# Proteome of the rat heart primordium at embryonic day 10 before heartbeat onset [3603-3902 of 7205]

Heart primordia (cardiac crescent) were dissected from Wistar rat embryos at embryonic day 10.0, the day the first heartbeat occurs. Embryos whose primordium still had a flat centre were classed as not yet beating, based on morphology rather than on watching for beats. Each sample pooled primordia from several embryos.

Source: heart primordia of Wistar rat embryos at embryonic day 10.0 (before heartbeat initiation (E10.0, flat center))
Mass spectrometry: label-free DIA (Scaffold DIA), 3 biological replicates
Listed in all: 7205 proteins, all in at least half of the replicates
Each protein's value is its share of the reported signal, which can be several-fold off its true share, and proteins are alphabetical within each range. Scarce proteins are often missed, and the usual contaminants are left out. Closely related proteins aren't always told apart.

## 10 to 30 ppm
Transcription factor BTF3 (A0A0G2K4W2); Multidrug resistance-associated protein 1 (Abcc1); Lysophosphatidylserine lipase ABHD12 (Abhd12); Abraxas 2, BRISC complex subunit (Abraxas2); Long-chain-fatty-acid--CoA ligase 1 (Acsl1); Double-stranded RNA-specific adenosine deaminase (Adar); Adenosine deaminase, tRNA-specific 1 (Adat1); AF4/FMR2 family, member 4 (Aff4); Retinal dehydrogenase 2 (Aldh1a2); AMP deaminase 3 (Ampd3); tRNA endonuclease ANKZF1 (Ankzf1); Aminopeptidase N (Anpep); AP-1 complex subunit mu-2 (Ap1m2); Brefeldin A-inhibited guanine nucleotide-exchange protein 2 (Arfgef2); Arfaptin-2 (Arfip2); Assembly factor for spindle microtubules (Aspm); ATPase family, AAA domain-containing 2B (Atad2b); ATP synthase peripheral stalk subunit F6, mitochondrial (Atp5pf); AVL9 cell migration-associated (Avl9); Branched-chain alpha-ketoacid dehydrogenase kinase (Bckdk); BCLAF1 and THRAP3 family member 3 (Bclaf3); DNA helicase (Blm); BRCA1-associated ATM activator 1 (Brat1); Ribosome biogenesis protein BRX1 homolog (Brix1); Bromodomain and WD repeat domain-containing 1 (Brwd1); Complement C5 (C5); Complement C8 alpha chain (C8a); Calcium-binding and coiled-coil domain-containing protein 1 (Calcoco1); Golgi membrane protein 2 (Casc4).
Coiled-coil domain-containing protein 134 (Ccdc134); Ccnk protein (Ccnk); Copper chaperone for superoxide dismutase (Ccs); Cdc42 effector protein 1 (Cdc42ep1); Cadherin-5 (Cdh5); Cyclin-dependent kinase 13 (Cdk13); CDKI protein long isoform (Cdkn1c); Centrosomal protein 97 (Cep97); Cilia- and flagella-associated protein 300 (Cfap300); Mitochondrial intermembrane space import and assembly protein 40 (Chchd4); Chromodomain helicase DNA-binding protein 1-like (Chd1l); DNA helicase (Chd3); Protein Churchill (Churc1); Cyclin-dependent kinases regulatory subunit (Cks2); Clathrin light chain B (Cltb); Conserved oligomeric Golgi complex subunit 1 (Cog1); Collagen type VI alpha 2 chain (Col6a2); COMM domain containing 4 (Predicted), isoform CRA_c (Commd4); C-reactive protein (Crp); Alpha-crystallin B chain (Cryab); Cystatin-C (Cst3); CST complex subunit CTC1 (Ctc1); CWF19-like cell cycle control factor 2 (Cwf19l2); Cytochrome b-245 chaperone 1 (Cybc1); Disabled homolog 2-interacting protein (Dab2ip); Probable ATP-dependent RNA helicase DDX52 (Ddx52); DNA methyltransferase 1-associated protein 1 (Dmap1); DnaJ heat shock protein family (Hsp40) member C1 (Dnajc1); Dedicator of cytokinesis 5 (Dock5).
Protein C-mannosyl-transferase DPY19L1 (Dpy19l1); Denticleless E3 ubiquitin protein ligase homolog (Dtl); Ecdysoneless cell cycle regulator (Ecd); Probable RNA-binding protein EIF1AD (Eif1ad); Eukaryotic translation initiation factor 2D (Eif2d); Elongation factor for RNA polymerase II (Ell); Engulfment and cell motility 1 (Elmo1); Elongin-A (Eloa); Very long chain fatty acid elongase 5 (Elovl5); ER membrane protein complex subunit 8 (Emc8); EMSY transcriptional repressor, BRCA2-interacting (Emsy); Mannosyl-glycoprotein endo-beta-N-acetylglucosaminidase (Engase); Beta-enolase (Eno3); Mammalian ependymin-related protein 1 (Epdr1); Receptor protein-tyrosine kinase (Ephb2); ERGIC and golgi 3 (Ergic3); Electron transfer flavoprotein-ubiquinone oxidoreductase, mitochondrial (Etfdh); Exocyst complex component 5 (Exoc5); Exostosin glycosyltransferase 2 (Ext2); Fatty acid-binding protein, heart (Fabp3); Acyl-CoA 6-desaturase (Fads2); Family with sequence similarity 160, member B1 (Fam160b1); Protein FAM210A (Fam210a); F-box protein 21 (Fbxo21); F-box only protein 5 (Predicted) (Fbxo5); Peptidyl-prolyl cis-trans isomerase FKBP8 (Fkbp8); Fragile X messenger ribonucleoprotein 1 (Fmr1); Putative tRNA (cytidine(32)/guanosine(34)-2'-O)-methyltransferase (Ftsj1); Tissue alpha-L-fucosidase (Fuca1).
Gamma-aminobutyric acid receptor-associated protein-like 2 (Gabarapl2); UDP-glucose 4-epimerase (Gale); Galactose-1-phosphate uridylyltransferase (Galt); Glucosylceramidase (Gba); Alpha-galactosidase (Gla); GPALPP motifs-containing protein 1 (Gpalpp1); Glycerol-3-phosphate dehydrogenase (Gpd1l); Guanylate kinase (Guk1); PTB domain-containing engulfment adapter protein 1 (Gulp1); Hydroxyacylglutathione hydrolase, mitochondrial (Hagh); HAUS augmin-like complex, subunit 4 (Haus4); HCLS1-associated protein X-1 (Hax1); Histone deacetylase 3 (Hdac3); HEAT repeat-containing 5A (Heatr5a); HEAT repeat-containing protein 6 (Heatr6); Heme binding protein 2 (Predicted), isoform CRA_b (Hebp2); HECT domain E3 ubiquitin protein ligase 3 (Hectd3); 3-hydroxyisobutyryl-CoA hydrolase, mitochondrial (Hibch); Protein HIRA (Hira); High mobility group 20A (Hmg20a); Heme oxygenase 1 (Hmox1); Insulin-like growth factor-binding protein 5 (Igfbp5); NF-kappa-B essential modulator (Ikbkg); Integrator complex subunit 2 (Ints2); Integrator complex subunit 6 (Ints6); IQ calmodulin-binding motif containing 1 (Predicted), isoform CRA_a (Iqcb1); Immunity-related GTPase Q (Irgq); Integrin subunit alpha 2b (Itga2b); Integrin alpha 3 variant B (Itga3).
Inter-alpha-trypsin inhibitor heavy chain 2 (Itih2); KN motif and ankyrin repeat domain-containing protein 2 (Kank2); Histone acetyltransferase KAT8 (Kat8); BTB/POZ domain-containing adapter for CUL3-mediated RhoA degradation protein 3 (Kctd10); Kinesin family member 7 (Kif7); Kin of IRRE-like protein 1 (Kirrel1); Kinesin light chain 4 (Klc4); [Histone H3]-lysine(4) N-trimethyltransferase (Kmt2b); Laminin subunit alpha 4 (Lama4); La ribonucleoprotein 4B (Larp4b); Galectin-2 (Lgals2); LPS-responsive beige-like anchor protein (Lrba); Leucine-rich repeat-containing protein 57 (Lrrc57); Leucine-rich repeat and coiled-coil centrosomal protein 1 (Lrrcc1); MAGE family member D2 (Maged2); Membrane-associated guanylate kinase, WW and PDZ domain-containing protein 3 (Magi3); Microtubule-associated protein 1A (Map1a); Mitogen-activated protein kinase kinase kinase kinase 5 (Map4k5); Microtubule-associated protein 6 (Map6); MYC-associated zinc finger protein (Maz); Induced myeloid leukemia cell differentiation protein Mcl-1 homolog (Mcl1); Calcium uniporter protein (Mcu); Mediator of RNA polymerase II transcription subunit 16 (Med16); Mediator of RNA polymerase II transcription subunit 20 (Med20); [F-actin]-monooxygenase MICAL1 (Mical1); MOB-like protein phocein (Mob4); M-phase phosphoprotein 8 (Mphosph8); Mitochondrial ribosomal protein S16 (Mrps16); Mitochondrial ribosomal protein S35 (Mrps35).
Phosphatidylinositol-3-phosphate phosphatase (Mtmr7); Mevalonate kinase (Mvk); Major vault protein (Mvp); Unconventional myosin-Ie (Myo1e); NEDD4-binding protein 2 (N4bp2); N(alpha)-acetyltransferase 38, NatC auxiliary subunit (Naa38); Alpha-N-acetylgalactosaminidase (Naga); N-acetyltransferase 9 (Nat9); NBAS subunit of NRZ tethering complex (Nbas); Condensin-2 complex subunit D3 (Ncapd3); Necdin (Ndn); NADH dehydrogenase [ubiquinone] 1 alpha subcomplex subunit 5 (Ndufa5); Adaptin ear-binding coat-associated protein 2 (Necap2); Negative elongation factor complex member C/D (Nelfcd); Nuclear transcription factor, X-box-binding 1 (Nfx1); Ribonucloprotein (Nhp2); Nucleoside diphosphate kinase homolog 7 (Nme7); Nicotinamide-nucleotide adenylyltransferase (Nmnat1); Nucleolar protein 12 (Nol12); Neurogenic locus notch homolog protein 2 (Notch2); Neuropilin-1 (Nrp1); NSL1 component of MIS12 kinetochore complex (Nsl1); 5-methylcytosine rRNA methyltransferase NSUN4 (Nsun4); Negative regulator of ubiquitin-like proteins 1 (Nub1); Cytosolic Fe-S cluster assembly factor NUBP2 (Nubp2); Nuclear ubiquitous casein and cyclin-dependent kinase substrate 1 (Nucks1); ADP-ribose pyrophosphatase, mitochondrial (Nudt9); 2-oxoglutarate dehydrogenase-like, mitochondrial (Ogdhl); Origin recognition complex subunit 3 (Orc3).
Succinyl-CoA:3-ketoacid coenzyme A transferase 1, mitochondrial (Oxct1); ES1 protein homolog, mitochondrial (P56571); ATPase PAAT (Paat); Paralemmin-1 (Palm); Alpha-parvin (Parva); Parvin, beta (Parvb); PDZ-binding kinase (Pbk); Ethanolamine-phosphate cytidylyltransferase (Pcyt2); Phosphoglucomutase 2-like 1 (Pgm2l1); Polyhomeotic homolog 2 (Phc2); Phosphatidylinositol 4-kinase alpha (Pi4ka); GPI-anchor transamidase component PIGU (Pigu); Phosphatidylinositol 5-phosphate 4-kinase type-2 gamma (Pip4k2c); Type 2 phosphatidylinositol 4,5-bisphosphate 4-phosphatase (Pip4p2); Phosphatidylinositol 4-phosphate 5-kinase type-1 alpha (Pip5k1a); Putative phospholipase B-like 2 (Plbd2); Phospholipid transfer protein (Pltp); Plexin B1 (Plxnb1); Peptidase M20 domain-containing 1 (Pm20d1); Polyamine-modulated factor 1 (Pmf1); PML nuclear body scaffold (Pml); DNA-directed RNA polymerase subunit (Polr3k); PPFIA-binding protein 1 (Ppfibp1); Inositol hexakisphosphate and diphosphoinositol-pentakisphosphate kinase (Ppip5k2); Protein phosphatase 1F (Ppm1f); Neurabin-2 (Ppp1r9b); Protein phosphatase 6, regulatory subunit 1 (Ppp6r1); PRA1 family protein (Praf2); Protein regulator of cytokinesis 1 (Prc1).
Pre-mRNA-splicing factor 18 (Prpf18); Exopolyphosphatase PRUNE1 (Prune1); Proteasome activator complex subunit 1 (Psme1-ps1); Paxillin (Pxn); UPF0235 protein C15orf40 homolog (Q505I4); Ras-related protein Rab-34 (Rab34); Rab3 GTPase-activating protein non-catalytic subunit (Rab3gap2); Ras-related protein Rab-4B (Rab4b); Ras-related protein Ral-B (Ralb); RAN-binding protein 10 (Ranbp10); Arginyl-tRNA synthetase (Rars2); Ras GTPase-activating protein 3 (Rasa3); RCC1 and BTB domain-containing protein 1 (Rcbtb1); Regulatory factor X, 1 (Influences HLA class II expression) (Predicted) (Rfx1); Chaperone Ric-8A (Ric8a); RILP-like protein 1 (Rilpl1); Serine/threonine-protein kinase RIO3 (Riok3); RLF zinc finger (Rlf); Ribonuclease H2 subunit A (Rnaseh2a); Ring finger protein 214 (Rnf214); ORC ubiquitin ligase 1 (Rnf219); Regulation of nuclear pre-mRNA domain-containing 1A (Rprd1a); Ribosomal protein S6 kinase beta-1 (Rps6kb1); Protein S100-A4 (S100a4); Seryl-tRNA synthetase (Sars2); Retinoid-inducible serine carboxypeptidase (Scpep1); SEC61 translocon subunit alpha 2 (Sec61a2); Protein sel-1 homolog 1 (Sel1l); N-lysine methyltransferase SETD6 (Setd6).
Stratifin (Sfn); SH3 domain-containing kinase-binding protein 1 (Sh3kbp1); Shootin-1 (Shtn1); High affinity copper uptake protein 1 (Slc31a1); Sarcolemmal membrane-associated protein (Slmap); Pre-mRNA-splicing factor SLU7 (Slu7); SWI/SNF-related matrix-associated actin-dependent regulator of chromatin subfamily A-like protein 1 (Smarcal1); Nonsense-mediated mRNA decay factor SMG9 (Smg9); SET and MYND domain containing 4 (Predicted) (Smyd4); SNARE-associated protein Snapin (Snapin); Suppressor of glucose, autophagy-associated 1 (Soga1); Sp3 transcription factor (Sp3); Serine peptidase inhibitor, Kunitz type 1 (Spint1); S1 RNA-binding domain 1 (Srbd1); SLIT-ROBO Rho GTPase-activating protein 1 (Srgap1); StAR-related lipid transfer domain-containing 10 (Stard10); Syntaxin-12 (Stx12); Synaptojanin-2-binding protein (Synj2bp); TAF5 RNA polymerase II, TATA box binding protein (TBP)-associated factor (Predicted) (Taf5); Threonyl-tRNA synthetase (Tarsl2); TBC1 domain family, member 22a (Tbc1d22a); TATA box binding protein, isoform CRA_a (Tbp); Tudor domain-containing protein 3 (Tdrd3); THADA, armadillo repeat-containing (Thada); Tight junction-associated protein 1 (Tjap1); Sigma intracellular receptor 2 (Tmem97); TOX high mobility group box family member 4 (Tox4); Trafficking protein particle complex subunit 1 (Trappc1); Trafficking protein particle complex subunit 11 (Trappc11).
Trafficking protein particle complex subunit 12 (Trappc12); Tripartite motif-containing protein 2 (Trim2); tRNA methyltransferase 10 homolog A (Trmt10a); tRNA (guanine(27)-N(2))-dimethyltransferase (Trmt1l); RCG32786, isoform CRA_b (Tsen54); Tetratricopeptide repeat domain 4 (Ttc4); Similar to KIAA0406-like protein (Predicted) (Tti1); Tubulin beta-2A chain (Tubb2a); Terminal uridylyl transferase 7 (Tut7); Ubiquitin-conjugating enzyme E2 D1 (Ube2d1); Ubiquitin-conjugating enzyme E2 Q1 (Ube2q1); Ubiquitin conjugation factor E4 A (Ube4a); Upstream-binding protein 1 (Ubp1); Uridine-cytidine kinase (Uckl1); Similar to NNX3 (Predicted) (Uri1); Ubiquitin-specific peptidase 9, Y-linked (Usp9y); Vesicle-associated membrane protein 7 (Vamp7); Vesicle-associated membrane protein 8 (Vamp8); Vang-like protein 2 (Vangl2); Vacuolar protein sorting-associated protein 41 homolog (Vps41); WASH complex subunit 4 (Washc4); Actin nucleation-promoting factor WASL (Wasl); WD repeat and FYVE domain-containing 1 (Wdfy1); WD repeat-containing protein 44 (Wdr44); WAP, follistatin/kazal, immunoglobulin, kunitz and netrin domain-containing 2 (Wfikkn2); XPC complex subunit, DNA damage recognition and repair factor (Xpc); Xaa-Pro aminopeptidase 3 (Xpnpep3); Xyloside xylosyltransferase 1 (Xxylt1); Zinc finger CCCH-type containing, antiviral 1 like (Zc3hav1l).
Zinc finger E-box-binding homeobox 2 (Zeb2); AN1-type zinc finger protein 3 (Zfand3); Zinc finger protein 217 (Zfp217); mRNA decay activator protein ZFP36L1 (Zfp36l1); Zinc finger protein 518B (Zfp518b); Zinc finger protein 644 (Zfp644); Zic family member 2 (Zic2); Retinoic acid induced 17 (Predicted) (Zmiz1); Zinc finger protein 423 (Znf423); Zinc finger and SCAN domain-containing 10 (Zscan10).